Title: Rattus norvegicus rCG_49429 (RCG49429)

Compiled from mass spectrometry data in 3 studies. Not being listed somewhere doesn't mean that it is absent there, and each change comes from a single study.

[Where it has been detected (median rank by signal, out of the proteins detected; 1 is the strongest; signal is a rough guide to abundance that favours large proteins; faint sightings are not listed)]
  visual cortex: rank 240 of 1900 (1 study)
  cardiomyocytes: rank 1100 of 4000 (1 study)
  INS-1E cells: rank 1400 of 2500 (1 study)